## eIF3k (Eukaryotic translation initiation factor 3 subunit K) in Drosophila melanogaster

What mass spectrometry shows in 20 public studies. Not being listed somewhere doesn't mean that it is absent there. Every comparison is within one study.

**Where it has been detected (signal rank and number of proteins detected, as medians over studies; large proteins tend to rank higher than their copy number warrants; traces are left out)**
prepupa	no. 530 of 6900 (1 study)
preblastoderm embryo extract	no. 360 of 2500 (1 study)
S2R+ cells	no. 490 of 4200 (1 study)
larva	no. 700 of 5100 (2 studies, 640 to 760)
S2 cells	no. 370 of 1400 (1 study)
testis	no. 800 of 5700 (1 study)
S2 cells (Drosophila melanogaster with Cricket paralysis virus)	no. 410 of 1400 (1 study)
trachea	no. 310 of 700 (1 study)
embryo	no. 530 of 1600 (1 study)
flight muscle	no. 680 of 2200 (1 study)
midgut	no. 570 of 1400 (3 studies, 460 to 590)
whole body	no. 1300 of 4900 (2 studies, 550 to 2000)
male accessory gland	no. 690 of 1500 (1 study)
head	no. 1700 of 4600 (4 studies, 440 to 2200)

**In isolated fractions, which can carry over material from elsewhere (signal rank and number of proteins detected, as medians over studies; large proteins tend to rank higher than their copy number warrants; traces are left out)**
L2-4 cells, cytoplasm	no. 240 of 3300 (1 study)
L2-4 cells, final pellet	no. 240 of 3300 (1 study)
L2-4 cells, membranes	no. 270 of 3900 (1 study)
L2-4 cells, soluble nuclear extract	no. 290 of 3800 (1 study)
L2-4 cells, chromatin	no. 280 of 3400 (1 study)
embryo, nucleus	no. 300 of 3600 (1 study)
S2 cells, lipid droplets	no. 500 of 4100 (1 study)